# CG4390 (S-formylglutathione hydrolase) in Drosophila melanogaster

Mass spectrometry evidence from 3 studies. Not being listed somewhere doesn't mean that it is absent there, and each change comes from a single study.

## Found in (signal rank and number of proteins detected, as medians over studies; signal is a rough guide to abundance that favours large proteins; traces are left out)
- S2R+ cells	rank 840 of 4200 (1 study)
- whole body	rank 1100 of 3100 (1 study)
- midgut	rank 960 of 1400 (1 study)